== Schizosaccharomyces pombe isp7 – Sexual differentiation process protein isp7 ==

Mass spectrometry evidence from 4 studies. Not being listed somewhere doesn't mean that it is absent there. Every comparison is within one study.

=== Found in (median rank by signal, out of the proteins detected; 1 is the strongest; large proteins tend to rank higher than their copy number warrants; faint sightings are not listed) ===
cultured cells: rank 1200 of 2400 (3 studies, 770 to 1900)

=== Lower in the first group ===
fission yeast p41-nmt1:slp1 cells grown in EMM | thiamine (3 h, slp1 repression) vs no thiamine (3 h) | 1.5x (n=4)
fission yeast p41-nmt1:slp1 cells grown in EMM | thiamine (4 h, slp1 repression) vs 0 h | 1.9x (n=4)
fission yeast p41-nmt1:slp1 cells grown in EMM | thiamine (5 h, slp1 repression) vs 0 h | 2.3x (n=4)
fission yeast p41-nmt1:slp1 cells grown in EMM | thiamine (6 h, slp1 repression) vs 0 h | 2.6x (n=4)
Schizosaccharomyces pombe whole-cell lysates | phosphate-free medium for 24 h vs before starvation | 2.1x